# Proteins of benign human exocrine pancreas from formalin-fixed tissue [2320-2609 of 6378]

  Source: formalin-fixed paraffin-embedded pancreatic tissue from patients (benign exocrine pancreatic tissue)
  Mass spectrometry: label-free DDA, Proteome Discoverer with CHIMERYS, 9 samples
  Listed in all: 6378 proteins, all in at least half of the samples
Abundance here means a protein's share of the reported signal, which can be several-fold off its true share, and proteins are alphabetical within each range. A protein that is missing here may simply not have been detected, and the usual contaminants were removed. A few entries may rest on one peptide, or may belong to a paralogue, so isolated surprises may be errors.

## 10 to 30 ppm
gene_name	accession	name
A1CF	Q9NQ94	APOBEC1 complementation factor
AARS2	Q5JTZ9	Alanine--tRNA ligase, mitochondrial
ABCD1	P33897	ATP-binding cassette sub-family D member 1
ABCF3	Q9NUQ8	ATP-binding cassette sub-family F member 3
ABHD16A	O95870	Phosphatidylserine lipase ABHD16A
ACSL6	Q9UKU0	Long-chain-fatty-acid--CoA ligase 6
ACSS2	Q9NR19	Acetyl-coenzyme A synthetase, cytoplasmic
ACY1	Q03154	Aminoacylase-1
ACYP1	P07311	Acylphosphatase-1
AKAP12	Q02952	A-kinase anchor protein 12
ALDH3A1	P30838	Aldehyde dehydrogenase, dimeric NADP-preferring
ALOX5AP	P20292	Arachidonate 5-lipoxygenase-activating protein
AMY1A	P0DUB6	Alpha-amylase 1A
APOA2	P02652	Apolipoprotein A-II
APPL2	Q8NEU8	DCC-interacting protein 13-beta
ARMC10	Q8N2F6	Armadillo repeat-containing protein 10
ARMC8	Q8IUR7	Armadillo repeat-containing protein 8
ARPIN	Q7Z6K5	Arpin
ARRB1	P49407	Beta-arrestin-1
ASPN	Q9BXN1	Asporin
ATAD1	Q8NBU5	Outer mitochondrial transmembrane helix translocase
ATG16L1	Q676U5	Autophagy-related protein 16-1
ATG3	Q9NT62	Ubiquitin-like-conjugating enzyme ATG3
ATP6AP1	Q15904	V-type proton ATPase subunit S1
ATP6V1D	Q9Y5K8	V-type proton ATPase subunit D
ATP6V1E1	P36543	V-type proton ATPase subunit E 1
B2M	P61769	Beta-2-microglobulin
B3GAT3	O94766	Galactosylgalactosylxylosylprotein 3-beta-glucuronosyltransferase 3
BCAS2	O75934	Pre-mRNA-splicing factor SPF27
BCKDK	O14874	Branched-chain alpha-ketoacid dehydrogenase kinase
BCR	P11274	Breakpoint cluster region protein
BIN1	O00499	Myc box-dependent-interacting protein 1
BLOC1S3	Q6QNY0	Biogenesis of lysosome-related organelles complex 1 subunit 3
BOLA3	Q53S33	BolA-like protein 3
C1QB	P02746	Complement C1q subcomponent subunit B
C2	P06681	Complement C2
C5	P01031	Complement C5
C9	P02748	Complement component C9
CARS2	Q9HA77	Probable cysteine--tRNA ligase, mitochondrial
CASP7	P55210	Caspase-7
CD226	Q15762	CD226 antigen
CD81	P60033	CD81 antigen
CDK6	Q00534	Cyclin-dependent kinase 6
CDS2	O95674	Phosphatidate cytidylyltransferase 2
CHGB	P05060	Secretogranin-1
CIB1	Q99828	Calcium and integrin-binding protein 1
CLDN3	O15551	Claudin-3
CLMN	Q96JQ2	Calmin
CLPB	Q9H078	Mitochondrial disaggregase
CMPK2	Q5EBM0	UMP-CMP kinase 2, mitochondrial
CNNM3	Q8NE01	Metal transporter CNNM3
CNPY3	Q9BT09	Protein canopy homolog 3
COG1	Q8WTW3	Conserved oligomeric Golgi complex subunit 1
COG3	Q96JB2	Conserved oligomeric Golgi complex subunit 3
COG4	Q9H9E3	Conserved oligomeric Golgi complex subunit 4
COL6A6	A6NMZ7	Collagen alpha-6(VI) chain
COPG2	Q9UBF2	Coatomer subunit gamma-2
COQ9	O75208	Ubiquinone biosynthesis protein COQ9, mitochondrial
CRIP1	P50238	Cysteine-rich protein 1
CSNK2A2	P19784	Casein kinase II subunit alpha'
CSTF2	P33240	Cleavage stimulation factor subunit 2
CTBP2	P56545	C-terminal-binding protein 2
CTSC	P53634	Dipeptidyl peptidase 1
CUL5	Q93034	Cullin-5
CUTA	O60888	Protein CutA
CZIB	Q9NWV4	CXXC motif containing zinc binding protein
DCTN3	O75935	Dynactin subunit 3
DCTN4	Q9UJW0	Dynactin subunit 4
DDX24	Q9GZR7	ATP-dependent RNA helicase DDX24
DHX29	Q7Z478	ATP-dependent RNA helicase DHX29
DIP2B	Q9P265	Disco-interacting protein 2 homolog B
DMBT1	Q9UGM3	Scavenger receptor cysteine-rich domain-containing protein DMBT1
DNAJA2	O60884	DnaJ homolog subfamily A member 2
DNAJB1	P25685	DnaJ homolog subfamily B member 1
DNAJC1	Q96KC8	DnaJ homolog subfamily C member 1
DNASE2	O00115	Deoxyribonuclease-2-alpha
DTD1	Q8TEA8	D-aminoacyl-tRNA deacylase 1
DUSP3	P51452	Dual specificity protein phosphatase 3
DYNLL2	Q96FJ2	Dynein light chain 2, cytoplasmic
EPS15L1	Q9UBC2	Epidermal growth factor receptor substrate 15-like 1
EPS8	Q12929	Epidermal growth factor receptor kinase substrate 8
EXOC2	Q96KP1	Exocyst complex component 2
EXOC3	O60645	Exocyst complex component 3
EXOC7	Q9UPT5	Exocyst complex component 7
FAF1	Q9UNN5	FAS-associated factor 1
FAM174B	Q3ZCQ3	Membrane protein FAM174B
FDPS	P14324	Farnesyl pyrophosphate synthase
FERRY3	Q9NQ89	Ferry endosomal RAB5 effector complex subunit 3
FKBP9	O95302	Peptidyl-prolyl cis-trans isomerase FKBP9
FNTA	P49354	Protein farnesyltransferase/geranylgeranyltransferase type-1 subunit alpha
FTO	Q9C0B1	Alpha-ketoglutarate-dependent dioxygenase FTO
FYCO1	Q9BQS8	FYVE and coiled-coil domain-containing protein 1
GALK2	Q01415	N-acetylgalactosamine kinase
GALNT1	Q10472	Polypeptide N-acetylgalactosaminyltransferase 1
GALT	P07902	Galactose-1-phosphate uridylyltransferase
GBA1	P04062	Lysosomal acid glucosylceramidase
GCLM	P48507	Glutamate--cysteine ligase regulatory subunit
GCNT3	O95395	Beta-1,3-galactosyl-O-glycosyl-glycoprotein beta-1,6-N-acetylglucosaminyltransferase 3
GGA2	Q9UJY4	ADP-ribosylation factor-binding protein GGA2
GHDC	Q8N2G8	GH3 domain-containing protein
GMFB	P60983	Glia maturation factor beta
GOLGA6L22	H0YM25	Golgin subfamily A member 6-like protein 22
GOLPH3	Q9H4A6	Golgi phosphoprotein 3
GRSF1	Q12849	G-rich sequence factor 1
GSTZ1	O43708	Maleylacetoacetate isomerase
GTF3C1	Q12789	General transcription factor 3C polypeptide 1
HDAC2	Q92769	Histone deacetylase 2
HECTD1	Q9ULT8	E3 ubiquitin-protein ligase HECTD1
HIP1R	O75146	Huntingtin-interacting protein 1-related protein
HIRA	P54198	Protein HIRA
HLA-C	P10321	HLA class I histocompatibility antigen, C alpha chain
HNMT	P50135	Histamine N-methyltransferase
HSPA12A	O43301	Heat shock 70 kDa protein 12A
HSPA13	P48723	Heat shock 70 kDa protein 13
HSPA14	Q0VDF9	Heat shock 70 kDa protein 14
IGKV3-15	P01624	Immunoglobulin kappa variable 3-15
IPO9	Q96P70	Importin-9
ITPR1	Q14643	Inositol 1,4,5-trisphosphate-gated calcium channel ITPR1
JPT2	Q9H910	Jupiter microtubule associated homolog 2
KLC4	Q9NSK0	Kinesin light chain 4
KRAS	P01116	GTPase KRas
LACTB	P83111	Serine beta-lactamase-like protein LACTB, mitochondrial
LAMTOR1	Q6IAA8	Ragulator complex protein LAMTOR1
LBR	Q14739	Delta(14)-sterol reductase LBR
LCLAT1	Q6UWP7	Lysocardiolipin acyltransferase 1
LCMT1	Q9UIC8	Leucine carboxyl methyltransferase 1
LMCD1	Q9NZU5	LIM and cysteine-rich domains protein 1
LNPEP	Q9UIQ6	Leucyl-cystinyl aminopeptidase
LRRC40	Q9H9A6	Leucine-rich repeat-containing protein 40
LSAMP	Q13449	Limbic system-associated membrane protein
LSR	Q86X29	Lipolysis-stimulated lipoprotein receptor
LYN	P07948	Tyrosine-protein kinase Lyn
MAN1A1	P33908	Mannosyl-oligosaccharide 1,2-alpha-mannosidase IA
MAN2B1	O00754	Lysosomal alpha-mannosidase
MAN2C1	Q9NTJ4	Alpha-mannosidase 2C1
MAP2	P11137	Microtubule-associated protein 2
MAP7	Q14244	Ensconsin
MAPK9	P45984	Mitogen-activated protein kinase 9
MAPRE2	Q15555	Microtubule-associated protein RP/EB family member 2
MAVS	Q7Z434	Mitochondrial antiviral-signaling protein
MOCS3	O95396	Adenylyltransferase and sulfurtransferase MOCS3
MPDU1	O75352	Mannose-P-dolichol utilization defect 1 protein
MRPL1	Q9BYD6	Large ribosomal subunit protein uL1m
MRPL20	Q9BYC9	Large ribosomal subunit protein bL20m
MRPL22	Q9NWU5	Large ribosomal subunit protein uL22m
MRPL3	P09001	Large ribosomal subunit protein uL3m
MT-CO1	P00395	Cytochrome c oxidase subunit 1
MT-CO3	P00414	Cytochrome c oxidase subunit 3
MTA2	O94776	Metastasis-associated protein MTA2
MTM1	Q13496	Myotubularin
MYCBP	Q99417	c-Myc-binding protein
MYLK3	Q32MK0	Myosin light chain kinase 3
NAA50	Q9GZZ1	N-alpha-acetyltransferase 50
NCEH1	Q6PIU2	Neutral cholesterol ester hydrolase 1
NDUFA2	O43678	NADH dehydrogenase [ubiquinone] 1 alpha subcomplex subunit 2
NDUFB5	O43674	NADH dehydrogenase [ubiquinone] 1 beta subcomplex subunit 5, mitochondrial
NEDD8	Q15843	Ubiquitin-like protein NEDD8
NELFA	Q9H3P2	Negative elongation factor A
NENF	Q9UMX5	Neudesin
NLRX1	Q86UT6	NLR family member X1
NMRK1	Q9NWW6	Nicotinamide riboside kinase 1
NRCAM	Q92823	Neuronal cell adhesion molecule
NUBPL	Q8TB37	Iron-sulfur cluster transfer protein NUBPL
NUDCD2	Q8WVJ2	NudC domain-containing protein 2
NUDT16	Q96DE0	U8 snoRNA-decapping enzyme
NUP210	Q8TEM1	Nuclear pore membrane glycoprotein 210
NUP37	Q8NFH4	Nucleoporin Nup37
NUP54	Q7Z3B4	Nucleoporin p54
NUP62	P37198	Nuclear pore glycoprotein p62
OCIAD2	Q56VL3	OCIA domain-containing protein 2
OR1M1	Q8NGA1	Olfactory receptor 1M1
OSTF1	Q92882	Osteoclast-stimulating factor 1
PAFAH1B3	Q15102	Platelet-activating factor acetylhydrolase IB subunit alpha1
PAIP1	Q9H074	Polyadenylate-binding protein-interacting protein 1
PALS2	Q9NZW5	Protein PALS2
PCYT1A	P49585	Choline-phosphate cytidylyltransferase A
PDLIM7	Q9NR12	PDZ and LIM domain protein 7
PDS5B	Q9NTI5	Sister chromatid cohesion protein PDS5 homolog B
PDX1	P52945	Pancreas/duodenum homeobox protein 1
PFDN1	O60925	Prefoldin subunit 1
PFDN5	Q99471	Prefoldin subunit 5
PGP	A6NDG6	Glycerol-3-phosphate phosphatase
PHKA2	P46019	Phosphorylase b kinase regulatory subunit alpha, liver isoform
PIGK	Q92643	GPI-anchor transamidase
PIN1	Q13526	Peptidyl-prolyl cis-trans isomerase NIMA-interacting 1
PKP2	Q99959	Plakophilin-2
PLBD1	Q6P4A8	Phospholipase B-like 1
PLD3	Q8IV08	5'-3' exonuclease PLD3
POFUT1	Q9H488	GDP-fucose protein O-fucosyltransferase 1
POTEF	A5A3E0	POTE ankyrin domain family member F
PPIC	P45877	Peptidyl-prolyl cis-trans isomerase C
PPIE	Q9UNP9	Peptidyl-prolyl cis-trans isomerase E
PPM1F	P49593	Protein phosphatase 1F
PPME1	Q9Y570	Protein phosphatase methylesterase 1
PPP1R1B	Q9UD71	Protein phosphatase 1 regulatory subunit 1B
PPP2R5D	Q14738	Serine/threonine-protein phosphatase 2A 56 kDa regulatory subunit delta isoform
PPP3CA	Q08209	Protein phosphatase 3 catalytic subunit alpha
PPP3CB	P16298	Serine/threonine-protein phosphatase 2B catalytic subunit beta isoform
PRCP	P42785	Lysosomal Pro-X carboxypeptidase
PRP4K	Q13523	Serine/threonine-protein kinase PRP4 homolog
PSMD10	O75832	26S proteasome non-ATPase regulatory subunit 10
PTCD3	Q96EY7	Small ribosomal subunit protein mS39
PTGIS	Q16647	Prostacyclin synthase
PTGR2	Q8N8N7	Prostaglandin reductase 2
PTPN1	P18031	Tyrosine-protein phosphatase non-receptor type 1
PTPN6	P29350	Tyrosine-protein phosphatase non-receptor type 6
PTPRC	P08575	Receptor-type tyrosine-protein phosphatase C
PTX3	P26022	Pentraxin-related protein PTX3
QPRT	Q15274	Nicotinate-nucleotide pyrophosphorylase [carboxylating]
RAB29	O14966	Ras-related protein Rab-7L1
RAP1GDS1	P52306	Rap1 GTPase-GDP dissociation stimulator 1
RAVER1	Q8IY67	Ribonucleoprotein PTB-binding 1
RBBP4	Q09028	Histone-binding protein RBBP4
RELA	Q04206	Transcription factor p65
RHOT2	Q8IXI1	Mitochondrial Rho GTPase 2
RTN1	Q16799	Reticulon-1
S100A13	Q99584	Protein S100-A13
SAFB	Q15424	Scaffold attachment factor B1
SART1	O43290	U4/U6.U5 tri-snRNP-associated protein 1
SDSL	Q96GA7	Serine dehydratase-like
SEPHS2	Q99611	Selenide, water dikinase 2
SERPINA6	P08185	Corticosteroid-binding globulin
SERPIND1	P05546	Heparin cofactor 2
SF3A2	Q15428	Splicing factor 3A subunit 2
SGSM3	Q96HU1	Small G protein signaling modulator 3
SHMT1	P34896	Serine hydroxymethyltransferase, cytosolic
SIAE	Q9HAT2	Sialate O-acetylesterase
SIRT3	Q9NTG7	NAD-dependent protein deacetylase sirtuin-3, mitochondrial
SLC16A2	P36021	Monocarboxylate transporter 8
SLC25A15	Q9Y619	Mitochondrial ornithine transporter 1
SLC43A1	O75387	Large neutral amino acids transporter small subunit 3
SLC44A2	Q8IWA5	Choline transporter-like protein 2
SLK	Q9H2G2	STE20-like serine/threonine-protein kinase
SMARCA1	P28370	SWI/SNF-related matrix-associated actin-dependent regulator of chromatin subfamily A member 1
SMG5	Q9UPR3	Nonsense-mediated mRNA decay factor SMG5
SNAP23	O00161	Synaptosomal-associated protein 23
SNRPGP15	A8MWD9	Putative small nuclear ribonucleoprotein G-like protein 15
SPAG7	O75391	Sperm-associated antigen 7
SPG7	Q9UQ90	Mitochondrial inner membrane m-AAA protease component paraplegin
SRSF10	O75494	Serine/arginine-rich splicing factor 10
SSH3	Q8TE77	Protein phosphatase Slingshot homolog 3
SSRP1	Q08945	FACT complex subunit SSRP1
STAM	Q92783	Signal transducing adapter molecule 1
STEAP4	Q687X5	Metalloreductase STEAP4
STK24	Q9Y6E0	Serine/threonine-protein kinase 24
STX12	Q86Y82	Syntaxin-12
STXBP2	Q15833	Syntaxin-binding protein 2
STXBP3	O00186	Syntaxin-binding protein 3
SUN1	O94901	SUN domain-containing protein 1
SUSD2	Q9UGT4	Sushi domain-containing protein 2
SYNJ2	O15056	Synaptojanin-2
SYNPO	Q8N3V7	Synaptopodin
TBC1D15	Q8TC07	TBC1 domain family member 15
THNSL1	Q8IYQ7	Threonine synthase-like 1
THTPA	Q9BU02	Thiamine-triphosphatase
TIMM10	P62072	Mitochondrial import inner membrane translocase subunit Tim10
TM9SF1	O15321	Transmembrane 9 superfamily member 1
TMEM11	P17152	Transmembrane protein 11, mitochondrial
TMEM132C	Q8N3T6	Transmembrane protein 132C
TMEM41B	Q5BJD5	Transmembrane protein 41B
TMEM65	Q6PI78	Transmembrane protein 65
TMEM87A	Q8NBN3	Transmembrane protein 87A
TMX2	Q9Y320	Thioredoxin-related transmembrane protein 2
TOMM40	O96008	Mitochondrial import receptor subunit TOM40 homolog
TRHDE	Q9UKU6	Thyrotropin-releasing hormone-degrading ectoenzyme
TRMT10C	Q7L0Y3	tRNA methyltransferase 10 homolog C
TSTD1	Q8NFU3	Thiosulfate:glutathione sulfurtransferase
TUBAL3	A6NHL2	Tubulin alpha chain-like 3
TUBB4A	P04350	Tubulin beta-4A chain
TUBB6	Q9BUF5	Tubulin beta-6 chain
TUBGCP2	Q9BSJ2	Gamma-tubulin complex component 2
U2SURP	O15042	U2 snRNP-associated SURP motif-containing protein
UBE2M	P61081	NEDD8-conjugating enzyme Ubc12
UBE2V2	Q15819	Ubiquitin-conjugating enzyme E2 variant 2
UBE2Z	Q9H832	Ubiquitin-conjugating enzyme E2 Z
UROD	P06132	Uroporphyrinogen decarboxylase
USP24	Q9UPU5	Ubiquitin carboxyl-terminal hydrolase 24
USP40	Q9NVE5	Ubiquitin carboxyl-terminal hydrolase 40
VAMP2	P63027	Vesicle-associated membrane protein 2
VARS2	Q5ST30	Valine--tRNA ligase, mitochondrial
VPS16	Q9H269	Vacuolar protein sorting-associated protein 16 homolog
VPS35L	Q7Z3J2	VPS35 endosomal protein-sorting factor-like
WDR37	Q9Y2I8	WD repeat-containing protein 37
WDR82	Q6UXN9	WD repeat-containing protein 82
WFS1	O76024	Wolframin
XPO5	Q9HAV4	Exportin-5
ZC3H14	Q6PJT7	Zinc finger CCCH domain-containing protein 14
ZNF207	O43670	BUB3-interacting and GLEBS motif-containing protein ZNF207
ZNF638	Q14966	Zinc finger protein 638
ZYX	Q15942	Zyxin